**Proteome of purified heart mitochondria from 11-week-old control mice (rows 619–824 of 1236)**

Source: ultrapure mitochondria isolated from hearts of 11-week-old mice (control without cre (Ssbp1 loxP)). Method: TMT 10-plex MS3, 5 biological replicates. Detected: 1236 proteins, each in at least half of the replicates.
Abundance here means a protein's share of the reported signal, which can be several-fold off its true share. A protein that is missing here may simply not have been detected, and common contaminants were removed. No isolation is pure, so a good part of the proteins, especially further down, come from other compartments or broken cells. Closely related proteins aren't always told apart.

| rank | symbol | protein id | protein | abundance (ppm) |
| --- | --- | --- | --- | --- |
| 619 | Myh11 | O08638 | Myosin-11 | 46 |
| 620 | Rpl30 | P62889 | Large ribosomal subunit protein eL30 | 46 |
| 621 | Sdhaf3 | Q8BQU3 | Succinate dehydrogenase assembly factor 3, mitochondrial | 45 |
| 622 | Rpl23a | P62751 | Large ribosomal subunit protein uL23 | 45 |
| 623 | Hsd17b4 | P51660 | Peroxisomal multifunctional enzyme type 2 | 45 |
| 624 | Mrpl37 | Q921S7 | Large ribosomal subunit protein mL37 | 45 |
| 625 | Vars2 | Q3U2A8 | Valine--tRNA ligase, mitochondrial | 45 |
| 626 | Rab1b | Q9D1G1 | Ras-related protein Rab-1B | 45 |
| 627 | Mtx1 | P47802 | Metaxin-1 | 45 |
| 628 | Mrpl22 | Q8BU88 | Large ribosomal subunit protein uL22m | 44 |
| 629 | Cebpzos | Q8BTE5 | Protein CEBPZOS | 44 |
| 630 | Hnrnpa2b1 | O88569 | Heterogeneous nuclear ribonucleoproteins A2/B1 | 44 |
| 631 | Hdhd3 | Q9CYW4 | Haloacid dehalogenase-like hydrolase domain-containing protein 3 | 44 |
| 632 | Qrsl1 | Q9CZN8 | Glutamyl-tRNA(Gln) amidotransferase subunit A, mitochondrial | 43 |
| 633 | Phyh | O35386 | Phytanoyl-CoA dioxygenase, peroxisomal | 43 |
| 634 | Fis1 | Q9CQ92 | Mitochondrial fission 1 protein | 43 |
| 635 | Mrm3 | Q5ND52 | rRNA methyltransferase 3, mitochondrial | 43 |
| 636 | Mrpl45 | Q9D0Q7 | Large ribosomal subunit protein mL45 | 43 |
| 637 | Gstz1 | Q9WVL0 | Maleylacetoacetate isomerase | 42 |
| 638 | Plin4 | O88492 | Perilipin-4 | 42 |
| 639 | Cpox | P36552 | Oxygen-dependent coproporphyrinogen-III oxidase, mitochondrial | 42 |
| 640 | Smim20 | D3Z7Q2 | Small integral membrane protein 20 | 42 |
| 641 | Mff | Q6PCP5 | Mitochondrial fission factor | 42 |
| 642 | Txn | P10639 | Thioredoxin | 42 |
| 643 | Sdhd | Q9CXV1 | Succinate dehydrogenase [ubiquinone] cytochrome b small subunit, mitochondrial | 42 |
| 644 | Lamc1 | P02468 | Laminin subunit gamma-1 | 42 |
| 645 | Tmlhe | Q91ZE0 | Trimethyllysine dioxygenase, mitochondrial | 42 |
| 646 | Timm29 | Q8BGX2 | Mitochondrial import inner membrane translocase subunit Tim29 | 42 |
| 647 | Chchd7 | Q8K2Q5 | Coiled-coil-helix-coiled-coil-helix domain-containing protein 7 | 42 |
| 648 | Rpl14 | Q9CR57 | Large ribosomal subunit protein eL14 | 41 |
| 649 | Nit1 | Q8VDK1 | Deaminated glutathione amidase | 41 |
| 650 | Jph2 | Q9ET78 | Junctophilin-2 | 41 |
| 651 | Trim72 | Q1XH17 | Tripartite motif-containing protein 72 | 41 |
| 652 | Tomm22 | Q9CPQ3 | Mitochondrial import receptor subunit TOM22 homolog | 40 |
| 653 | Atpaf1 | Q811I0 | ATP synthase mitochondrial F1 complex assembly factor 1 | 40 |
| 654 | Akap1 | O08715 | A-kinase anchor protein 1, mitochondrial | 40 |
| 655 | Plec | Q9QXS1 | Plectin | 40 |
| 656 | Zyx | Q62523 | Zyxin | 40 |
| 657 | Prdx2 | Q61171 | Peroxiredoxin-2 | 40 |
| 658 | Armc1 | Q9D7A8 | Armadillo repeat-containing protein 1 | 39 |
| 659 | Mrps18b | Q99N84 | Small ribosomal subunit protein mS40 | 39 |
| 660 | Myh2 | G3UW82 | Myosin-2 | 39 |
| 661 | Cox16 | Q9CR63 | Cytochrome c oxidase assembly protein COX16 homolog, mitochondrial | 39 |
| 662 | Tomm5 | B1AXP6 | Mitochondrial import receptor subunit TOM5 homolog | 38 |
| 663 | Mrpl21 | Q9D1N9 | Large ribosomal subunit protein bL21m | 38 |
| 664 | Lyrm2 | Q8R033 | LYR motif-containing protein 2 | 38 |
| 665 | Rpl17 | Q9CPR4 | Large ribosomal subunit protein uL22 | 38 |
| 666 | Gars1 | Q9CZD3 | Glycine--tRNA ligase | 38 |
| 667 | Metap1d | Q9CPW9 | Methionine aminopeptidase 1D, mitochondrial | 38 |
| 668 | Rap1b/Rap1a | Q99JI6 | Ras-related protein Rap-1b | 38 |
| 669 | Pgk1 | P09411 | Phosphoglycerate kinase 1 | 38 |
| 670 | Timmdc1 | Q8BUY5 | Complex I assembly factor TIMMDC1, mitochondrial | 37 |
| 671 | Tango2 | P54797 | Transport and Golgi organization 2 homolog | 37 |
| 672 | Triap1 | Q9D8Z2 | TP53-regulated inhibitor of apoptosis 1 | 37 |
| 673 | Tmem65 | Q4VAE3 | Transmembrane protein 65 | 37 |
| 674 | Aurkaip1 | Q9DCJ7 | Small ribosomal subunit protein mS38 | 37 |
| 675 | Timm10b | Q9WV96 | Mitochondrial import inner membrane translocase subunit Tim10 B | 37 |
| 676 | Vapb | Q9QY76 | Vesicle-associated membrane protein-associated protein B | 36 |
| 677 | Ccdc127 | Q3TC33 | Coiled-coil domain-containing protein 127 | 36 |
| 678 | Lypla1 | P97823 | Acyl-protein thioesterase 1 | 36 |
| 679 | Rab10 | P61027 | Ras-related protein Rab-10 | 36 |
| 680 | Csrp3 | P50462 | Cysteine and glycine-rich protein 3 | 35 |
| 681 | Hdhd5 | Q91WM2 | Haloacid dehalogenase-like hydrolase domain-containing 5 | 35 |
| 682 | Slc27a1 | Q60714 | Long-chain fatty acid transport protein 1 | 35 |
| 683 | Micu1 | Q8VCX5 | Calcium uptake protein 1, mitochondrial | 34 |
| 684 | Rpl35 | Q6ZWV7 | Large ribosomal subunit protein uL29 | 34 |
| 685 | Rps11 | P62281 | Small ribosomal subunit protein uS17 | 34 |
| 686 | Gatc | Q8CBY0 | Glutamyl-tRNA(Gln) amidotransferase subunit C, mitochondrial | 34 |
| 687 | Dcakd | Q8BHC4 | Dephospho-CoA kinase domain-containing protein | 34 |
| 688 | Ptpmt1 | Q66GT5 | Phosphatidylglycerophosphatase and protein-tyrosine phosphatase 1 | 34 |
| 689 | Exog | Q8C163 | Nuclease EXOG, mitochondrial | 34 |
| 690 | Ndufaf7 | Q9CWG8 | Protein arginine methyltransferase NDUFAF7, mitochondrial | 34 |
| 691 | Ncbp2as2 | A0A0J9YTR2 | Ncbp2 antisense 2 (head to head) | 34 |
| 692 | Actn2 | Q9JI91 | Alpha-actinin-2 | 34 |
| 693 | Rps17 | P63276 | Small ribosomal subunit protein eS17 | 34 |
| 694 | Map4 | P27546 | Microtubule-associated protein 4 | 33 |
| 695 | Lrrc59 | Q922Q8 | Leucine-rich repeat-containing protein 59 | 33 |
| 696 | Fkbp8 | O35465 | Peptidyl-prolyl cis-trans isomerase FKBP8 | 33 |
| 697 | Coa7 | Q921H9 | Cytochrome c oxidase assembly factor 7 | 33 |
| 698 | Sptan1 | P16546 | Spectrin alpha chain, non-erythrocytic 1 | 33 |
| 699 | Oxld1 | Q9CR10 | Oxidoreductase-like domain-containing protein 1 | 33 |
| 700 | Flna | Q8BTM8 | Filamin-A | 33 |
| 701 | Ywhag | P61982 | 14-3-3 protein gamma | 32 |
| 702 | Atp1a1 | Q8VDN2 | Sodium/potassium-transporting ATPase subunit alpha-1 | 32 |
| 703 | Rab5b | P61021 | Ras-related protein Rab-5B | 32 |
| 704 | Hebp1 | Q9R257 | Heme-binding protein 1 | 32 |
| 705 | Foxred1 | Q3TQB2 | FAD-dependent oxidoreductase domain-containing protein 1 | 32 |
| 706 | Ank2 | Q8C8R3 | Ankyrin-2 | 32 |
| 707 | Bckdk | O55028 | Branched-chain alpha-ketoacid dehydrogenase kinase | 31 |
| 708 | Rpl23 | P62830 | Large ribosomal subunit protein uL14 | 31 |
| 709 | H1-0 | P10922 | Histone H1.0 | 31 |
| 710 | Prodh | Q9WU79 | Proline dehydrogenase 1, mitochondrial | 31 |
| 711 | Rida | P52760 | 2-iminobutanoate/2-iminopropanoate deaminase | 31 |
| 712 | Cox6a2 | P43023 | Cytochrome c oxidase subunit 6A2, mitochondrial | 31 |
| 713 | Snx3 | O70492 | Sorting nexin-3 | 30 |
| 714 | Mocs1 | Q5RKZ7 | Molybdenum cofactor biosynthesis protein 1 | 30 |
| 715 | Rps3a | P97351 | Small ribosomal subunit protein eS1 | 30 |
| 716 | Afg3l1 | Q920A7 | Mitochondrial inner membrane m-AAA protease component AFG3L1 | 29 |
| 717 | Actg1/Actb | P63260 | Actin, cytoplasmic 2 | 29 |
| 718 | Map7d1 | A2AJI0 | MAP7 domain-containing protein 1 | 29 |
| 719 | Adgrb2 | Q8CGM1 | Adhesion G protein-coupled receptor B2 | 29 |
| 720 | Ado | Q6PDY2 | 2-aminoethanethiol dioxygenase | 28 |
| 721 | Rpl7 | P14148 | Large ribosomal subunit protein uL30 | 28 |
| 722 | Oma1 | Q9D8H7 | Metalloendopeptidase OMA1, mitochondrial | 28 |
| 723 | Uqcc4 | Q6RUT7 | Ubiquinol-cytochrome c reductase complex assembly factor 4 | 28 |
| 724 | Abcb7 | Q61102 | Iron-sulfur clusters transporter ABCB7, mitochondrial | 28 |
| 725 | Oxa1l | Q8BGA9 | Mitochondrial inner membrane protein OXA1L | 28 |
| 726 | Cox14 | Q8BH51 | Cytochrome c oxidase assembly protein COX14 | 28 |
| 727 | Nqo1 | Q64669 | NAD(P)H dehydrogenase [quinone] 1 | 28 |
| 728 | Osgepl1 | Q6PEB4 | tRNA N6-adenosine threonylcarbamoyltransferase, mitochondrial | 28 |
| 729 | Ttr | P07309 | Transthyretin | 28 |
| 730 | Rab18 | P35293 | Ras-related protein Rab-18 | 27 |
| 731 | Myh8 | P13542 | Myosin-8 | 27 |
| 732 | Rpl10 | Q6ZWV3 | Large ribosomal subunit protein uL16 | 27 |
| 733 | Nrap | Q80XB4 | Nebulin-related-anchoring protein | 27 |
| 734 | Timm13 | P62075 | Mitochondrial import inner membrane translocase subunit Tim13 | 27 |
| 735 | Ehd4 | Q9EQP2 | EH domain-containing protein 4 | 27 |
| 736 | Acsm5 | Q8BGA8 | Acyl-coenzyme A synthetase ACSM5, mitochondrial | 27 |
| 737 | Cfl1/Cfl2 | P18760 | Cofilin-1 | 27 |
| 738 | Slc25a46 | Q9CQS4 | Mitochondrial outer membrane protein SLC25A46 | 27 |
| 739 | Mthfd1l | Q3V3R1 | Monofunctional C1-tetrahydrofolate synthase, mitochondrial | 27 |
| 740 | Mrpl32 | Q9DCI9 | Large ribosomal subunit protein bL32m | 27 |
| 741 | Pkm | P52480 | Pyruvate kinase PKM | 27 |
| 742 | Dnajc4 | Q9D844 | DnaJ homolog subfamily C member 4 | 27 |
| 743 | Smim8 | Q9CQQ0 | Small integral membrane protein 8 | 26 |
| 744 | Rars2 | Q3U186 | Probable arginine--tRNA ligase, mitochondrial | 26 |
| 745 | Mtrfr | Q80VP5 | Mitochondrial translation release factor in rescue | 26 |
| 746 | Cuta | Q9CQ89 | Protein CutA | 26 |
| 747 | Prxl2a | Q9CYH2 | Peroxiredoxin-like 2A | 26 |
| 748 | Ppox | P51175 | Protoporphyrinogen oxidase | 26 |
| 749 | Mrps17 | Q9CQE3 | Small ribosomal subunit protein uS17m | 25 |
| 750 | Eef1d | P57776 | Elongation factor 1-delta | 25 |
| 751 | Ptrh2 | Q8R2Y8 | Peptidyl-tRNA hydrolase 2, mitochondrial | 25 |
| 752 | Rps20 | P60867 | Small ribosomal subunit protein uS10 | 25 |
| 753 | Apoa1 | Q00623 | Apolipoprotein A-I | 25 |
| 754 | Pfn1 | P62962 | Profilin-1 | 25 |
| 755 | Mthfd2l | D3YZG8 | Bifunctional methylenetetrahydrofolate dehydrogenase/cyclohydrolase 2, mitochondrial | 25 |
| 756 | Mcu | Q3UMR5 | Calcium uniporter protein, mitochondrial | 24 |
| 757 | Pdf | S4R2K0 | Peptide deformylase, mitochondrial | 24 |
| 758 | Abat | P61922 | 4-aminobutyrate aminotransferase, mitochondrial | 24 |
| 759 | Nudt2 | P56380 | Bis(5'-nucleosyl)-tetraphosphatase [asymmetrical] | 24 |
| 760 | Kars1 | Q99MN1 | Lysine--tRNA ligase | 24 |
| 761 | Sdhaf4 | Q8BTE0 | Succinate dehydrogenase assembly factor 4, mitochondrial | 24 |
| 762 | Maoa | Q64133 | Amine oxidase [flavin-containing] A | 24 |
| 763 | Slc25a22/Slc25a18 | Q9D6M3 | Mitochondrial glutamate carrier 1 | 24 |
| 764 | Pfkm/Pfkl | P47857 | ATP-dependent 6-phosphofructokinase, muscle type | 24 |
| 765 | Fdx2 | Q9CPW2 | Ferredoxin-2, mitochondrial | 24 |
| 766 | Mtx2 | O88441 | Metaxin-2 | 24 |
| 767 | D2hgdh | Q8CIM3 | D-2-hydroxyglutarate dehydrogenase, mitochondrial | 23 |
| 768 | Mrpl4 | Q9DCU6 | Large ribosomal subunit protein uL4m | 23 |
| 769 | Tmem223 | Q9CQE2 | Transmembrane protein 223 | 23 |
| 770 | Pycr1 | Q922W5 | Pyrroline-5-carboxylate reductase 1, mitochondrial | 23 |
| 771 | Rpl19 | P84099 | Large ribosomal subunit protein eL19 | 23 |
| 772 | Ak1 | Q9R0Y5 | Adenylate kinase isoenzyme 1 | 23 |
| 773 | Smpx | Q9DC77 | Small muscular protein | 23 |
| 774 | Rps10 | P63325 | Small ribosomal subunit protein eS10 | 23 |
| 775 | Them4 | Q3UUI3 | Acyl-coenzyme A thioesterase THEM4 | 23 |
| 776 | Tdrkh | Q80VL1 | Tudor and KH domain-containing protein | 23 |
| 777 | Pacsin2 | Q9WVE8 | Protein kinase C and casein kinase substrate in neurons protein 2 | 23 |
| 778 | Mrps28 | Q9CY16 | Small ribosomal subunit protein bS1m | 23 |
| 779 | Bcs1l | Q9CZP5 | Mitochondrial chaperone BCS1 | 23 |
| 780 | Pdk4 | O70571 | [Pyruvate dehydrogenase (acetyl-transferring)] kinase isozyme 4, mitochondrial | 22 |
| 781 | Cavin2 | Q63918 | Caveolae-associated protein 2 | 22 |
| 782 | Aimp1 | P31230 | Aminoacyl tRNA synthase complex-interacting multifunctional protein 1 | 22 |
| 783 | Mrpl44 | Q9CY73 | Large ribosomal subunit protein mL44 | 22 |
| 784 | Cox10 | Q8CFY5 | Protoheme IX farnesyltransferase, mitochondrial | 22 |
| 785 | Nudt6 | Q8CH40 | Nucleoside diphosphate-linked moiety X motif 6 | 22 |
| 786 | Dpysl3 | Q62188 | Dihydropyrimidinase-related protein 3 | 22 |
| 787 | Eno1 | P17182 | Alpha-enolase | 21 |
| 788 | Ndufab1 | Q9CR21 | Acyl carrier protein, mitochondrial | 21 |
| 789 | Serpina1d | Q00897 | Alpha-1-antitrypsin 1-4 | 21 |
| 790 | Grpel2 | O88396 | GrpE protein homolog 2, mitochondrial | 21 |
| 791 | Abhd10 | Q6PE15 | Palmitoyl-protein thioesterase ABHD10, mitochondrial | 21 |
| 792 | Trmt10c | Q3UFY8 | tRNA methyltransferase 10 homolog C | 21 |
| 793 | Hnrnpab | Q99020 | Heterogeneous nuclear ribonucleoprotein A/B | 21 |
| 794 | Mrps10 | Q80ZK0 | Small ribosomal subunit protein uS10m | 21 |
| 795 | Cox7a2l | Q61387 | Cytochrome c oxidase subunit 7A2-like, mitochondrial | 21 |
| 796 | Cd36 | Q08857 | Platelet glycoprotein 4 | 21 |
| 797 | Pdcd6ip | Q9WU78 | Programmed cell death 6-interacting protein | 21 |
| 798 | Rps4x | P62702 | Small ribosomal subunit protein eS4 | 21 |
| 799 | Mtrf1l | Q8BJU9 | Peptide chain release factor 1-like, mitochondrial | 20 |
| 800 | Elac2 | Q80Y81 | Zinc phosphodiesterase ELAC protein 2 | 20 |
| 801 | Eef1b | O70251 | Elongation factor 1-beta | 20 |
| 802 | Adss1 | P28650 | Adenylosuccinate synthetase isozyme 1 | 20 |
| 803 | Myzap | Q3UIJ9 | Myocardial zonula adherens protein | 20 |
| 804 | Ddx28 | Q9CWT6 | Probable ATP-dependent RNA helicase DDX28 | 20 |
| 805 | Trmu | Q9DAT5 | Mitochondrial tRNA-specific 2-thiouridylase 1 | 20 |
| 806 | P4hb | P09103 | Protein disulfide-isomerase | 20 |
| 807 | Rbfa | Q6P3B9 | Putative ribosome-binding factor A, mitochondrial | 20 |
| 808 | Fastkd2 | Q922E6 | FAST kinase domain-containing protein 2, mitochondrial | 20 |
| 809 | Hsp90b1 | P08113 | Endoplasmin | 20 |
| 810 | Mtfmt | Q9D799 | Methionyl-tRNA formyltransferase, mitochondrial | 20 |
| 811 | Cpt1a | P97742 | Carnitine O-palmitoyltransferase 1, liver isoform | 19 |
| 812 | Pde12 | Q3TIU4 | 2',5'-phosphodiesterase 12 | 19 |
| 813 | Dnajc30 | P59041 | DnaJ homolog subfamily C member 30, mitochondrial | 19 |
| 814 | Chchd5 | Q9CQP3 | Coiled-coil-helix-coiled-coil-helix domain-containing protein 5 | 19 |
| 815 | Sorbs2 | Q3UTJ2 | Sorbin and SH3 domain-containing protein 2 | 19 |
| 816 | Pisd | Q8BSF4 | Phosphatidylserine decarboxylase proenzyme, mitochondrial | 19 |
| 817 | H1-5 | P43276 | Histone H1.5 | 19 |
| 818 | Mrps24 | Q9CQV5 | Small ribosomal subunit protein uS3m | 19 |
| 819 | Sptbn1 | Q62261 | Spectrin beta chain, non-erythrocytic 1 | 19 |
| 820 | Eral1 | Q9CZU4 | GTPase Era, mitochondrial | 19 |
| 821 | Mtarc2 | Q922Q1 | Mitochondrial amidoxime reducing component 2 | 19 |
| 822 | Rab1a | P62821 | Ras-related protein Rab-1A | 18 |
| 823 | Card19 | Q9D1I2 | Caspase recruitment domain-containing protein 19 | 18 |
| 824 | Mrps18a | Q99N85 | Large ribosomal subunit protein mL66 | 18 |